C6TFJ4 (Outer envelope pore protein 16, chloroplastic), Glycine max

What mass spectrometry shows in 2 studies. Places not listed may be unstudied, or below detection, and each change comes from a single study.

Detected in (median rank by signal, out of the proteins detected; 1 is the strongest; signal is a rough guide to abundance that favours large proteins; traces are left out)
leaf	#580 of 1800 (1 study)
alternative protein food	#2600 of 4300 (1 study)

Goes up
first trifoliate leaves of soybean (Williams 82) seedlings grown hydroponically | low phosphate vs high phosphate | 1.7× (n=3)